CTHT_0013780, Replication factor C subunit 5, Chaetomium thermophilum

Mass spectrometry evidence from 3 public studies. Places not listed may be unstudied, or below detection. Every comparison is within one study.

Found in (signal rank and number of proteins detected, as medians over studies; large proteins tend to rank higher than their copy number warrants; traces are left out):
- mycelium — #1500 of 3700 (1 study)
- cultured cells — #2900 of 5000 (1 study)

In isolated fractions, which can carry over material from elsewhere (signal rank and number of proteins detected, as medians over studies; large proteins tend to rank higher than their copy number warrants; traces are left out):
- cultured cells, high-molecular-weight SEC fractions — #770 of 3000 (1 study)